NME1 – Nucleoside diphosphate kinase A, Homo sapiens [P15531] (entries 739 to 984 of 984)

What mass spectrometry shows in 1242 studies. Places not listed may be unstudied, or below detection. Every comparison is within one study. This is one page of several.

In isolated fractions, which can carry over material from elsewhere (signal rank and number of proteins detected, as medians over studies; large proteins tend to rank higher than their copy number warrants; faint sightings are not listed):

• MCF7 cells, membrane and organelle fraction; #210 of 1800 (1 study)
• WI-26 fibroblasts, culture medium; #230 of 2000 (1 study)
• red blood cells, membrane vesicles; #110 of 410 (1 study)
• foreskin fibroblasts, cytoplasm; #410 of 5900 (1 study)
• HCT116 cells, culture medium; #270 of 2400 (2 studies, 260 to 280)
• placenta, culture medium; #110 of 360 (1 study)
• HCT116 cells, mitochondria; #290 of 2700 (1 study)
• prostate cancer cells, culture medium; #350 of 3600 (2 studies, 73 to 620)
• COLO 205 cells, culture medium; #280 of 2200 (1 study)
• MDA-MB-231 cells, sheddome supernatant; #260 of 2100 (1 study)
• Caco-2 cells, culture medium; #270 of 2100 (2 studies, 81 to 450)
• blood plasma, depleted of abundant proteins; #280 of 2200 (3 studies, 220 to 330)
• glioblastoma cells, culture medium; #290 of 2300 (2 studies, 47 to 530)
• LNCaP cells, extracellular vesicles; #370 of 3800 (1 study)
• HBEC34-KT cells, culture medium; #220 of 1400 (1 study)
• HaCaT cells, culture medium; #190 of 980 (2 studies, 34 to 340)
• MDA-MB-231 cells, cytosol; #390 of 4200 (1 study)
• NLF cells, plasma membrane; #410 of 4300 (1 study)
• amniotic epithelial cells, culture medium; #200 of 890 (1 study)
• H1299 cells, nuclear inclusions; #390 of 3300 (1 study)
• HEK293 cells, nucleoplasm; #430 of 4000 (1 study)
• HEK293 cells, mitochondria; #510 of 5700 (2 studies, 53 to 970)
• frontal cortex, sarkosyl-insoluble fraction; #320 of 2100 (1 study)
• ASC52telo cells, extracellular vesicles; #420 of 3700 (1 study)
• engineered vascular tissue, soluble extract; #630 of 8100 (1 study)
• angular gyrus, sarkosyl-insoluble fraction; #450 of 4000 (1 study)
• Huh7 cells, cytoplasm; #540 of 5700 (1 study)
• SK-N-BE(2)-C cells, plasma membrane; #500 of 4900 (1 study)
• LoVo cells, culture medium; #330 of 2100 (1 study)
• U2OS cells, microtubule-enriched residue; #390 of 2800 (1 study)
• placental mesenchymal stromal cells, extracellular vesicles; #220 of 880 (1 study)
• adipose-derived stem cells, culture medium; #190 of 700 (1 study)
• brain microvascular endothelial cells, culture medium; #300 of 1700 (1 study)
• RPMI 8226 cells, cell surface; #380 of 2600 (2 studies, 180 to 580)
• skin, cellular extract; #300 of 1500 (1 study)
• amniotic mesenchymal stem cells, culture medium; #240 of 970 (1 study)
• NB-EBC1 cells, plasma membrane; #550 of 5000 (1 study)
• MDA-MB-231 cells, culture medium; #390 of 2500 (2 studies, 220 to 560)
• retina, extracellular vesicles; #280 of 1300 (1 study)
• dental pulp stem cells, culture medium; #380 of 2300 (1 study)
• 3D bone model, culture medium; #380 of 2300 (1 study)
• lung, soluble fraction; #380 of 2300 (1 study)
• neutrophils, cytosol; #320 of 1500 (1 study)
• red blood cells, membranes; #280 of 1100 (1 study)
• K562 cells, lysosomes; #520 of 3700 (1 study)
• IMR-90 cells, insoluble fraction; #740 of 7300 (1 study)
• NCCIT cells, membranes; #510 of 3400 (1 study)
• urine, extracellular vesicles; #360 of 1700 (3 studies, 270 to 440)
• Ewing sarcoma xenograft tumors, plasma membrane (Homo sapiens with Mus musculus); #390 of 1800 (1 study)
• bone marrow mesenchymal stromal cells, culture medium; #400 of 1900 (1 study)
• lung, insoluble fraction; #340 of 1400 (1 study)
• Kelly cells, plasma membrane; #530 of 3400 (1 study)
• keratinocytes, culture medium; #370 of 1600 (1 study)
• pancreatic cancer cell lines, cell surface; #550 of 3600 (1 study)
• HT-29 cells, culture medium; #430 of 2200 (1 study)
• hemodialysis filter membrane eluate, eluate; #300 of 1000 (1 study)
• HCT116 cells, membranes; #530 of 3100 (2 studies, 490 to 570)
• endothelial cells, extracellular vesicles; #320 of 1100 (1 study)
• stem cells from human exfoliated deciduous teeth, culture medium; #440 of 2100 (1 study)
• LN-308 cells, culture medium; #310 of 1100 (1 study)
• JEG-3 cells, extracellular vesicles (Homo sapiens with Zika virus); #390 of 1600 (1 study)
• JEG-3 cells, extracellular vesicles; #390 of 1600 (1 study)
• keratinocytes, integrin adhesion complexes; #380 of 1500 (1 study)
• ascites, extracellular vesicles; #540 of 2900 (1 study)
• vascular smooth muscle cells, extracellular vesicles; #630 of 3900 (1 study)
• HEK293 cells, culture medium; #360 of 1300 (1 study)
• HEK293T cells, mitochondria; #530 of 2700 (1 study)
• iPSC-derived cardiac fibroblast matrix, decellularized extracellular matrix; #780 of 5700 (1 study)
• PLB-985 cells, extracellular vesicles (Homo sapiens with Aspergillus fumigatus); #410 of 1500 (1 study)
• L363 cells, cell surface; #580 of 3000 (1 study)
• HEK293 cells, polysome fractions 9-10; #570 of 2900 (1 study)
• SW480 cells, culture medium; #500 of 2200 (1 study)
• PLB-985 cells, extracellular vesicles; #420 of 1500 (1 study)
• MOLM-14 cells, extracellular vesicles; #570 of 2800 (1 study)
• K562 cells, lysosomal insoluble fraction; #650 of 3600 (1 study)
• PC-3 cells, membranes; #740 of 4600 (1 study)
• K562 cells, mitochondria insoluble fraction; #580 of 2700 (1 study)
• HEK293T cells, lysosomes; #610 of 2700 (1 study)
• KG-1a cells, SMA-resistant membranes; #640 of 2700 (1 study)
• virions (Human betaherpesvirus 5 with Homo sapiens); #660 of 2800 (1 study)
• PANC-1 cells, extracellular vesicles; #680 of 2500 (1 study)
• MIA PaCa-2 cells, membranes; #650 of 2300 (1 study)
• NCI-H358 tumoroids, extracellular matrix extract; #680 of 2500 (1 study)
• Jurkat cells, extracellular vesicles; #890 of 3600 (1 study)
• AMO-1 cells, cell surface; #860 of 3300 (2 studies, 800 to 910)
• angular gyrus, Sarkosyl-soluble fraction; #990 of 4000 (1 study)
• BEAS-2B cells, nucleus; #940 of 3600 (1 study)
• iPSC-derived motor neurons, synaptosomes; #920 of 3300 (1 study)
• cerebral cortex, synaptoneurosomes; #1200 of 5400 (1 study)
• iPSC-derived astrocytes, extracellular vesicles; #980 of 3600 (1 study)
• engineered vascular tissue, ECM-enriched extract (guanidine); #1900 of 7800 (1 study)

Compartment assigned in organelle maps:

• cytosol; U2OS cells, HFFF2 cells, HEK293 cells, SGBS adipocytes, SGBS preadipocytes, iNeurons, iPSC-CMs, CFBE41o- cells, A549 cells
• cytoplasm; MRC-5 cells, fibroblasts, liver

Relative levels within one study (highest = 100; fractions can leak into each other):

• haematopoietic and lymphoid cancer cell lines 100, prostate cancer cell lines 96, skin cancer cell lines 65, large intestine cancer cell lines 64, down to pleura cancer cell lines 29
• PLB-985 cells 100, OCI-AML2 cells 97, THP-1 cells 95, Kasumi-1 cells 92, down to ML-2 cells 37
• SK-MEL-1 cells 100, SH-4 cells 79, SK-MEL-3 cells 61, G-361 cells 56, down to RPMI-7951 cells 29
• COR-L24 cells 100, TT cells 65, KYSE-270 cells 25, SU.86.86 cells 20
• Huh7 cells 100, HepG2 cells 89, HLF cells 74, HuH-1 cells 73, down to SNU-387 cells 42
• lung cancer cell lines culture medium 100, pancreatic cancer cell lines culture medium 81, colorectal cancer cell lines culture medium 54, cancer-associated fibroblasts culture medium 35
• AsPC-1 cells 100, SW1990 cells 50, PANC-1 cells 38, HPAC cells 36, down to Panc 10.05 cells 22
• Huh7 cells 100, HepG2 cells 89, HLF cells 74, HuH-1 cells 74, down to SNU-387 cells 41
• astrocytes 100, GIN8 cells 64, GIN28 cells 56, GIN31 cells 47
• GIN28 cells membranes 100, GIN8 cells membranes 74, astrocytes membranes 58, GIN31 cells membranes 29
• PANC-1 cells 100, PANC-1 and stellate cell co-culture 94
• PANC-1 cells 100, PANC-1 and stellate cell co-culture 96, pancreatic stellate cells 36
• red blood cells 100, reticulocytes 50, bone marrow reticulocytes 15
• fractions of neural stem cells: cytosol 100, whole 97, nucleus 21
• fractions of DiFi cells: non-vesicular fraction 100, extracellular vesicles 22
• fractions of HEK293T cells: whole 100, microsomes 74, REEP5-positive ER membrane vesicles 37
• fractions of MDA-MB-231 cells: large extracellular vesicles 100, motile vesicles 73, blebbisomes 66, small extracellular vesicles 17

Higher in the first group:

• albumin-depleted amniotic fluid from pregnant women; about 31-33 weeks vs about 20 weeks of gestation: 2.2x (n=7)
• albumin-depleted amniotic fluid from pregnant women; about 31-33 weeks vs about 26 weeks of gestation: 1.6x (n=7)
• primary B cells isolated from human peripheral blood and cultured; EBV infection (2 days) vs uninfected: 2x (n=3)
• primary B cells isolated from human peripheral blood and cultured; EBV infection (4 days) vs uninfected: 3.1x (n=3)
• primary B cells isolated from human peripheral blood and cultured; EBV infection (7 days) vs uninfected: 3x (n=3)
• primary B cells isolated from human peripheral blood and cultured; EBV infection (14 days) vs uninfected: 2.8x (n=3)
• primary B cells isolated from human peripheral blood and cultured; EBV infection (28 days) vs uninfected: 2.7x (n=3)
• serum of patients undergoing elective major surgery; end of surgery vs before surgery: 4x (n=20)
• human Calu-3 cells; SARS-CoV-2 infection (24 h) vs mock: 2.1x (n=3)
• engineered cardiac microtissues from human embryonic stem cell-derived cardiomyocytes and fibroblasts; hESC-macrophage engraftment vs no macrophages, day 3: 1.6x (n=7)
• human CD8+ T cells isolated from peripheral blood; anti-CD3/CD28 activation with IL-2 (24 h) vs unstimulated: 3.2x (n=3)
• cerebrospinal fluid from human patients; subarachnoid hemorrhage vs control: 2.4x (n=4)
• colorectal carcinoma tissue vs colorectal adenoma tissue; colorectal cancer vs adenoma: 1.9x (n=30)
• cultured human cells; Toxoplasma gondii infection vs uninfected: 1.6x (n=6)
• microdissected parenchymal regions of pancreas from pancreatic ductal adenocarcinoma patients; neoplastic parenchyma vs histologically healthy acinar parenchyma: 6.1x (n=9)
• human HEK293T cells; chronic heat stress 39 °C for 1 day vs 37 °C, Hsp90α knockout: 1.9x (n=3)
• human HEK293T cells; chronic heat stress 39 °C for 4 days vs 37 °C, Hsp90α knockout: 1.7x (n=3)
• proliferative early-passage human IMR90 lung fibroblasts; Inflachromene (5 days) vs untreated: 2x (n=3)
• human NGN3-inducible iPSC-derived neurons (NGN3m line) differentiated in culture; day 3 vs day 0 of doxycycline-induced NGN3 differentiation: 3.5x (n=3)
• lysosomes isolated by Lyso-IP from human K562 CRISPRi cells (total lysosomal extract); ATP6V1E1 knockdown vs non-targeting control: 1.7x (n=3)
• human LNCaP prostate cancer cells vs human RWPE-1 benign prostate epithelial cells; LNCaP prostate cancer cells vs benign RWPE-1 cells, both in MEM: 2.1x (n=3)
• FACS-sorted green-labelled human M1B26 cells (transformed MCF10A derivative) vs FACS-sorted red-labelled human MCF10A breast epithelial cells; transformed M1B26 cells vs MCF10A cells: 1.5x (n=5)
• WHO grade I meningioma tumour tissue from patients; formalin-fixed paraffin-embedded vs fresh frozen preservation: 1.5x (n=8)
• primary human myotubes differentiated in culture from skeletal muscle myoblasts in serum-free medium; IGF1 supplementation vs none, day 5 of differentiation: 1.5x (n=4)
• primary human myotubes differentiated in culture from skeletal muscle myoblasts in serum-free medium; day 10 vs day 1 of differentiation, with IGF1: 1.8x (n=4)
• pancreatic cells differentiated in vitro from human embryonic stem cell line HUES8; day 59 duct-like organoids vs day 13 pancreatic progenitors: 1.5x (n=3)
• human PC3 prostate cancer cells vs human RWPE-1 benign prostate epithelial cells; PC3 prostate cancer cells vs benign RWPE-1 cells, both in MEM: 2.2x (n=3)
• human erythrocytes isolated from peripheral blood vs human circulating reticulocytes isolated from peripheral blood; erythrocytes vs circulating reticulocytes: 2x (n=4)
• human SH-SY5Y neuroblastoma cells; differentiation for 10 days vs undifferentiated, wild type: 1.5x (n=3)
• full-thickness skin biopsies from leg wounds of healthy older adults; 7 days after wounding vs 1 day after wounding: 1.3x (n=14)
• human U251 glioblastoma cells under continuous temozolomide treatment; temozolomide for 6 days vs untreated: 4.5x (n=5)
• human U251 glioblastoma cells under continuous temozolomide treatment; temozolomide for 10 days vs untreated: 3.7x (n=5)
• chromatin fraction of human U2OS cells; H2O2 (5 min) vs untreated: 2.6x (n=4)
• chromatin fraction of human U2OS cells; H2O2 (20 min) vs untreated: 2.2x (n=4)
• tissue-engineered human veins; reconditioning with whole blood vs decellularized: 3.3x (n=15)

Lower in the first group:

• human A1847 ovarian cancer cells; dBET6-resistant vs parental: 2.5x (n=4)
• extracellular vesicles isolated from human amniotic fluid; term vs second trimester gestation: 1.8x (n=6)
• human bone marrow reticulocytes vs human circulating reticulocytes isolated from peripheral blood; bone marrow (immature) reticulocytes vs circulating reticulocytes: 3.4x (n=4)
• human CD4+ T cells infected in vitro with wild-type HIV-1; tazemetostat vs DMSO, wild-type HIV-1 infection: 1.6x (n=6)
• human neocortex-derived neuroepithelial stem cell cultures; 60 days of differentiation vs undifferentiated stem cells: 1.5x (n=3)
• human neocortex-derived neuroepithelial stem cell cultures; 120 days of differentiation vs undifferentiated stem cells: 2.2x (n=2)
• human HCT116 colorectal cancer cells; CSC-enriched spheroids in serum-free 3D culture vs adherent parental cells in serum-containing medium: 1.6x (n=3)
• human HEK293 cells; MRPS27 knockout vs wild type: 1.9x (n=4)
• human induced pluripotent stem cells undergoing hepatogenic differentiation; day 12 of hepatogenic differentiation vs day 0 undifferentiated: 2.7x (n=4)
• human induced pluripotent stem cells undergoing hepatogenic differentiation; day 12 of HC3X differentiation vs day 0 undifferentiated: 4.2x (n=4)
• human induced pluripotent stem cells undergoing hepatogenic differentiation; day 20 of HC3X differentiation vs day 0 undifferentiated: 3.1x (n=4)
• human Huh7 hepatoma cells; MERS-CoV infection (24 h) vs mock: 1.4x (n=3)
• induced hepatocytes differentiated from human iPSCs in culture vs human induced pluripotent stem cells; induced hepatocytes vs iPSCs, both control: 3.1x (n=5)
• H9 human embryonic stem cells differentiating into induced neurons by NGN2 induction; day 6 vs day 0 of neuronal differentiation: 1.4x (n=2)
• human NGN3-inducible iPSC-derived neurons (NGN3m line) differentiated in culture; day 5 vs day 3 of doxycycline-induced NGN3 differentiation: 5x (n=3)
• immortalized human KM155C25 skeletal muscle satellite cells; differentiation day 3 (72 h) vs proliferating myoblasts (day -1): 1.4x (n=3)
• immortalized human KM155C25 skeletal muscle satellite cells; differentiation day 4 (96 h) vs proliferating myoblasts (day -1): 1.3x (n=3)
• human LUHMES cells differentiated towards neurons in culture; day 15 of differentiation vs day 0, wild type: 1.8x (n=3)
• primary non-small cell lung tumours from patients; squamous cell carcinoma vs adenocarcinoma: 1.8x (n=24)
• human MDA-MB-231 breast cancer cells; palbociclib (7 days) vs DMSO, in serum-containing medium: 1.4x (n=2)
• 3D neural stem cell spheroids derived from human SBAD2 iPSCs by neural induction vs human SBAD2 induced pluripotent stem cells; day 21 neural stem cells vs day 0 iPSCs: 1.6x (n=5)
• human neuroblastoma cells; CREB knockdown vs control: 2.2x (n=3)
• human OMM2.5 uveal melanoma cells expressing Cas9 with a doxycycline-inducible CDS2 sgRNA; doxycycline-induced CDS2 knockout vs DMSO vehicle: 1.5x (n=3)
• human PC-3 prostate cancer cells; long-term zinc treatment vs untreated: 1.5x (n=3)
• hemoglobin-depleted erythrocyte ghosts from human donor blood; blood frozen at -80 °C for 21 days vs fresh, ghosts: 11x (n=3)
• erythrocyte membrane vesicles extruded from ghosts of human donor erythrocytes; blood frozen at -80 °C for 21 days vs fresh, extruded vesicles: 44x (n=3)
• erythrocyte membrane vesicles from human donor erythrocytes, purified by ultracentrifugation on a citrate cushion; blood frozen at -80 °C for 21 days vs fresh, ultracentrifuged vesicles: 9.3x (n=3)
• human ReNcell neural stem cells differentiated into neurons; day 8 vs day 0 of neuronal induction, 2D culture: 1.4x (n=2)
• human ReNcell neural stem cells differentiated into neurons; day 3 vs day 0 of neuronal induction, 3D culture: 1.4x (n=2)
• human ReNcell neural stem cells differentiated into neurons; day 8 vs day 0 of neuronal induction, 3D culture: 1.7x (n=2)
• human ReNcell neural stem cells differentiated into neurons; day 18 vs day 0 of neuronal induction, 3D culture: 2x (n=2)
• saliva of adults with stage III grade C periodontitis; 6 months after non-surgical periodontal treatment vs before treatment: 1.9x (n=10)
• human SEM B-cell acute lymphoblastic leukemia cells carrying an auxin-inducible degron on CTCF; CTCF degradation by IAA (48 h) vs untreated: 1.4x (n=3)
• human SH-SY5Y neuroblastoma cells; retinoic acid (7 days) vs vehicle: 1.6x (n=3)
• human SH-SY5Y neuroblastoma cells; differentiated vs undifferentiated, wild type: 1.5x (n=3)
• skin tape strips from adults with moderate-to-severe atopic dermatitis, abrocitinib arm; abrocitinib 4 weeks vs before treatment, lesional skin: 2.1x (n=11)
• human SUM159 breast cancer cells; MZ1-resistant vs parental: 1.9x (n=4)
• tears collected with Schirmer strips from adults 3 months after refractive surgery (LASIK or PRK); persistent eye pain vs no pain 3 months after refractive surgery: 1.4x (n=16)
• PMA-differentiated human THP-1 macrophages vs human THP-1 cells; PMA-differentiated M0 macrophages vs undifferentiated THP-1 monocytes: 1.8x (n=3)
• human naive pluripotent stem cells differentiated in 2D culture toward trophectoderm; 2% DMSO vs N2B27 medium without DMSO: 1.5x
• human U1 promonocytic cells latently infected with HIV-1; DON plus prostratin vs untreated: 1.4x (n=3)
• culture supernatant of human U937 cells; TNF plus Smac mimetic plus IDN-6556 (3 h) vs untreated: 1.8x (n=4)

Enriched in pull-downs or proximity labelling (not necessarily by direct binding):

• TRIM25 co-immunoprecipitations from TRIM25-knockout human 293T cells with doxycycline-inducible TRIM25; wild-type TRIM25 vs no TRIM25 (knockout), mock-infected: 58x (n=3)
• TRIM25 co-immunoprecipitations from TRIM25-knockout human 293T cells with doxycycline-inducible TRIM25; TRIM25-R54P vs no TRIM25 (knockout), mock-infected: 11x (n=3)
• TRIM25 co-immunoprecipitations from TRIM25-knockout human 293T cells with doxycycline-inducible TRIM25; TRIM25-R54P vs no TRIM25 (knockout), 6 h after Sindbis virus infection: 19x (n=3)
• TRIM25 co-immunoprecipitations from TRIM25-knockout human 293T cells with doxycycline-inducible TRIM25; wild-type TRIM25 vs no TRIM25 (knockout), 32 h after Sindbis virus infection: 71x (n=3)
• TRIM25 co-immunoprecipitations from TRIM25-knockout human 293T cells with doxycycline-inducible TRIM25; TRIM25-R54P vs no TRIM25 (knockout), 32 h after Sindbis virus infection: 70x (n=3)
• Strep-Tactin pull-downs from human HEK293 Flp-In T-REx cells stably expressing Strep-HA tagged bait proteins; PP1alpha pull-down vs GFP alone: 3x (n=3)
• anti-FLAG pull-downs from human HEK293 cells transfected with FLAG-tagged constructs; FLAG-POLR3B wild type pull-down vs empty FLAG vector, both with riluzole: 2.6x (n=3)
• anti-FLAG pull-downs from human HEK293 cells transfected with FLAG-tagged constructs; FLAG-POLR3B R103H pull-down vs empty FLAG vector, both with riluzole: 3.3x (n=3)
• anti-FLAG pull-downs of mitochondria from human HEK293 Flp-In T-REx cells; FLAG-TOM20 pull-down vs control pull-down: 12x (n=4)
• anti-GFP pull-downs from human HEK293 cells; GFP-NRBP1 pull-down vs wild-type cells (no GFP), untreated: 2.3x (n=5, technical repeats)
• anti-HA immunoprecipitates from human HEK293 Flp-In T-REx FAM136A knockout cells grown on glucose; HA-CCDC127 pull-down vs mock, both in FAM136A knockout cells: quantified only in HA-CCDC127 (n=4)
• Strep affinity pull-downs from human HEK293T cells; TwinStrep-AMPK alpha1 pull-down vs vector control pull-down: quantified only in AMPK alpha1 bait (n=3)
• anti-FLAG pull-downs from human HEK293T cells transfected with FLAG-tagged YARS1 vs anti-FLAG pull-downs from human HEK293T cells transfected with FLAG tag only; FLAG-YARS1 pull-down vs FLAG tag alone: quantified only in FLAG-YARS1 (n=3)
• Strep-Tactin pull-downs from human HEK293T cells; AKAP2 pull-down vs empty vector pull-down: 2.4x (n=3)
• anti-FLAG pull-downs from human HEK293T cells expressing dCas9 and a CXCR4-targeting gRNA; MCP-HSF1-VIRF2 pull-down vs unfused MCP pull-down: quantified only in HSF1-VIRF2 (n=4)
• anti-FLAG pull-downs from human HEK293T cells expressing dCas9 and a CXCR4-targeting gRNA; MCP-VIRF2-HSF1 pull-down vs unfused MCP pull-down: quantified only in VIRF2-HSF1 (n=4)
• anti-GFP pull-downs from human HEK293T cells transfected with GFP constructs; BBS4-GFP pull-down vs GFP alone: 2.8x (n=4)
• anti-GFP pull-downs from human HEK293T cells transfected with GFP constructs; BBS6-GFP pull-down vs GFP alone: 4.6x (n=4)
• streptavidin pull-downs of biotin-labelled proteins from MALT1-knockout Jurkat cells reconstituted with UltraID constructs; UltraID-MALT1 wild type vs UltraID-P2A-MALT1 control: quantified only in UltraID-MALT1 wt (n=3)
• streptavidin pull-downs of biotin-labelled proteins from MALT1-knockout Jurkat cells reconstituted with UltraID constructs; UltraID-MALT1 R518A vs UltraID-P2A-MALT1 control: quantified only in UltraID-MALT1 R518A (n=3)
• KMT2A-rearranged B-cell precursor acute lymphoblastic leukemia patient-derived xenograft cells isolated from spleens of NSG mice; surface biotinylation pull-down vs non-biotinylated control: 2.2x (n=11)
• streptavidin pull-downs of biotin-phenol-labeled proteins from human UW228 medulloblastoma cells expressing FRS2 fusions; FRS2-APEX2 pull-down vs FRS2-mNeonGreen no-APEX control, in serum-free medium: 2.5x (n=3)

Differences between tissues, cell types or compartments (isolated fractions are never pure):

• Homo sapiens A549 cells; late vs early endosomes, infected without amphotericin B: 1.5x higher (n=3)
• Homo sapiens; primary adipocytes vs stromal vascular fraction: 2.1x higher (n=7)
• guanidine-HCl extracts of thoracic aortic aneurysm tissue from patients; anion exchange late peak vs protein extract: 3.6x lower (n=4)
• guanidine-HCl extracts of thoracic aortic aneurysm tissue from patients; heparin cation exchange peak vs protein extract: 3.2x lower (n=4)
• Homo sapiens cardiac progenitor cells extracellular vesicles; P1 subpopulation vs unfractionated bulk sEVs: 2.5x higher (n=4)
• Homo sapiens CD4+ T cells; nucleus vs cytosol, resting cells: 6.9x lower (n=3)
• Homo sapiens CD4+ T cells; membrane/organelle fraction vs cytosol, resting cells: 3.9x lower (n=3)
• cortical brain tissue of healthy adult humans; isolated cerebral vessels vs bulk cortical tissue: 4.9x lower (n=4)
• conditioned medium of human DiFi colorectal cancer cells; exomeres vs extracellular vesicle pellet, 2D culture: 6.3x higher (n=3)
• conditioned medium of human DiFi colorectal cancer cells; supermeres vs extracellular vesicle pellet, 2D culture: 6.6x higher (n=3)
• conditioned medium of human DiFi colorectal cancer cells; exomeres vs extracellular vesicle pellet, 3D culture: 2.5x higher (n=3)
• conditioned medium of human DiFi colorectal cancer cells; supermeres vs extracellular vesicle pellet, 3D culture: 2.5x higher (n=3)
• conditioned medium of human DiFi colorectal cancer cells grown in a 3D hollow-fiber bioreactor; non-vesicular fraction vs small EVs: 3.5x higher (n=4)
• laser-microdissected epithelial cells from human fallopian tube lesions and high-grade serous carcinoma; FOXJ1-positive vs FOXJ1-negative epithelium: 1.8x lower (n=25)
• Homo sapiens; fibroblasts vs embryonic stem cells: 2.5x lower (n=3)
• Homo sapiens foreskin fibroblasts; nuclear vs cytoplasmic fraction, mock-infected: 12x lower (n=3)
• Homo sapiens; tumor cell regions vs cancer-associated fibroblast regions: 2.8x lower (n=3)
• Homo sapiens plasma membrane; HBMEC/ciB vs hCMEC/D3 plasma membrane: 2.5x higher (n=3)
• Homo sapiens HEK293F cells; nuclear fraction vs cytoplasmic fraction: 11x lower (n=4)
• human HEK293T cells expressing cleavable epitope-tagged REEP5; microsomes vs cell lysate: 1.4x lower (n=3)
• human HEK293T cells expressing cleavable epitope-tagged SEC61b; microsomes vs cell lysate: 1.5x lower (n=3)
• Homo sapiens; HepG2 cells vs PH5CH hepatocytes: 1.7x higher (n=3)
• Homo sapiens; Huh-7 Lunet hepatoma cells vs HEK293 cells: 1.6x lower (n=4)
• extracellular vesicles from human MDA-MB-231 breast cancer cells; MoVes vs small EVs: 4.5x higher (n=3)
• Homo sapiens; monocytes vs CD8+ T cells: 2.4x higher (n=4)
• human neural stem cells; nucleus vs whole cell input: 3.6x lower (n=4)
• human neural stem cells; nucleus vs cytosol: 4.2x lower (n=4)
• Homo sapiens; hSYN1::dTomato+ neurons vs SOX2::EGFP+ progenitors at day 90: 1.3x higher (n=3)
• Homo sapiens; SCC-25 cells vs HSC-6 cells: 2.9x lower (n=3)
• Homo sapiens white matter; purified myelin vs white matter homogenate: 1.6x higher (n=2)

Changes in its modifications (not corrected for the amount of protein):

• S120 phosphorylation (P15531): human BT20 breast cancer cells; FGF7 (8 min) vs untreated: 6.6x lower (n=2)
• S120 phosphorylation (P15531): differentiated human SGBS adipocytes at day 12; 2 µM rosiglitazone vs solvent control: 1.8x higher (n=4)
• S120 phosphorylation (P15531): differentiated human SGBS adipocytes at day 12 vs human SGBS preadipocytes; differentiated adipocytes (solvent) vs preadipocytes: 1.5x lower (n=4)
• S120 phosphorylation (P15531): human SW837 colorectal cancer cells; MRTX1257 (72 h) vs DMSO: 1.6x lower (n=4)
• S122 phosphorylation (P15531): human 59M ovarian cancer cells; CT45 siRNA vs control siRNA, carboplatin: 2x lower (n=4)
• S122 and/or S125 phosphorylation (P15531): differentiated human SGBS adipocytes at day 12; 2 µM rosiglitazone vs solvent control: 2.5x higher (n=4)
• S125 phosphorylation (P15531): human 59M ovarian cancer cells; CT45 siRNA vs control siRNA, untreated: 1.8x lower (n=4)